**Light-harvesting Chlorophyll a/b binding protein of LHCII___(1 of 6) K08912 - light-harvesting complex II chlorophyll a/b binding protein 1 (LHCB1) (LHCBM4) in Chlamydomonas reinhardtii**

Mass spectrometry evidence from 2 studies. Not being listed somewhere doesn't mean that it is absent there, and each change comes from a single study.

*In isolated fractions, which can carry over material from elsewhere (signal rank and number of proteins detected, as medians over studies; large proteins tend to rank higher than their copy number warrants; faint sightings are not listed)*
chloroplasts, thylakoid membranes  no. 9 of 380 (1 study)

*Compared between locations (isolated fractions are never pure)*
chloroplast membrane fractions from Chlamydomonas reinhardtii cells; low-density membrane vs thylakoid membrane: 48× lower (n=2)

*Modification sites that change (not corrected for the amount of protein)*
S32 phosphorylation (CHLRE_06g285250v5): Chlamydomonas reinhardtii cells grown photoautotrophically in TP medium (strains CC-124, CC-125 and CC-4375 IFT46::YFP); high light for 24 h vs normal light: 6.5× lower (n=12)
T238 phosphorylation (CHLRE_06g285250v5): Chlamydomonas reinhardtii cells grown photoautotrophically in TP medium (strains CC-124, CC-125 and CC-4375 IFT46::YFP); high light for 24 h vs normal light: 2.3× lower (n=12)